BTB/POZ domain-containing protein KCTD12 (XP_020921390.1), Sus scrofa

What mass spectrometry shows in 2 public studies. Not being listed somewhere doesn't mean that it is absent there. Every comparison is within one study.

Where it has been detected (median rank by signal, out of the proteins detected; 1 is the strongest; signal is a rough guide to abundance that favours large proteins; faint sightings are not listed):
  maxillary alveolar bone; no. 200 of 430 (1 study)
  mandibular alveolar bone; no. 240 of 400 (1 study)
  skeletal muscle; no. 790 of 2100 (1 study)
  skeletal muscle (thigh); no. 1200 of 1700 (1 study)